Oryza sativa Os05g0279400 – RING-type E3 ubiquitin transferase

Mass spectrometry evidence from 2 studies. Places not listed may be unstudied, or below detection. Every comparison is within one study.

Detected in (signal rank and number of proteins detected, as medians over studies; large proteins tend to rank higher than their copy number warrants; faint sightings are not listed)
• seed; no. 2300 of 6000 (1 study)
• leaf; no. 4100 of 7700 (2 studies)

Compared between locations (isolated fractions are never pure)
• seed vs leaf — Oryza sativa — 2.1× higher (n=3)